**PF3D7_1414600 (mRNA guanylyltransferase) in Plasmodium falciparum**

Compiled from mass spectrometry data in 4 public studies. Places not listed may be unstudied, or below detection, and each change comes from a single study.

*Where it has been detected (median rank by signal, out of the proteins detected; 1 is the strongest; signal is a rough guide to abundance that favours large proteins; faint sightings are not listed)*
* cultured cells (Plasmodium falciparum with Homo sapiens)  rank 800 of 2600 (1 study)
* gametocytes  rank 2100 of 4300 (1 study)
* cultured cells  rank 2000 of 3800 (2 studies, 2000 to 2100)
* asexual blood stage (Plasmodium falciparum with Homo sapiens)  rank 3700 of 5900 (1 study)